fdnI (Nitrate-inducible formate dehydrogenase, gamma subunit) in Pseudomonas aeruginosa

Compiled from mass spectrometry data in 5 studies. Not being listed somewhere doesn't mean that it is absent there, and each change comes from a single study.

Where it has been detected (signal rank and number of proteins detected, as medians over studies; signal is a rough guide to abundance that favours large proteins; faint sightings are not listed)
cultured cells (Pseudomonas aeruginosa with Pseudomonas phage WCHPA-P1): rank 890 of 3400 (1 study)
cultured cells: rank 2100 of 4100 (3 studies, 1500 to 2100)
cultured cells (Pseudomonas aeruginosa with Pseudomonas phage phiKZ): rank 2000 of 3000 (2 studies, 1800 to 2200)

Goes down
nutrient-replete growth vs 48 h nitrogen starvation, in Pseudomonas aeruginosa UCBPP-PA14 cells in MOPS minimal medium: 5.1× (n=4)